# tal (Probable transaldolase) in Bacteroides thetaiotaomicron

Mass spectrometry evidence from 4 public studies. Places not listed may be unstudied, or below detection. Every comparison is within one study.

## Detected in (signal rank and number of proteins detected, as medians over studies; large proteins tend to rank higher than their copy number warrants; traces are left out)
• cultured cells (Bacteroides thetaiotaomicron with Agathobacter rectalis)	rank 180 of 2000 (1 study)
• cultured cells	rank 240 of 1900 (4 studies, 120 to 280)

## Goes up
• egg-white protein vs glucose as sole carbon source, in Bacteroides thetaiotaomicron VPI-5482 cultures in minimal medium: 2.2x (n=3)
• mucin vs glucose as sole carbon source, in Bacteroides thetaiotaomicron VPI-5482 cultures in minimal medium: 1.9x (n=3)
• egg-white protein vs yeast protein as sole carbon source, in Bacteroides thetaiotaomicron VPI-5482 cultures in minimal medium: 1.9x (n=4)
• BT1221 (G6PDH) deletion vs wild type, in whole cells of Bacteroides thetaiotaomicron VPI-5482: 2.7x (n=6)
• rokA (glucokinase) deletion vs wild type, in whole cells of Bacteroides thetaiotaomicron VPI-5482: 2.1x (n=5)

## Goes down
• ppGpp0 in rokA deletion vs rokA deletion alone, in whole cells of Bacteroides thetaiotaomicron VPI-5482: 1.6x (n=5)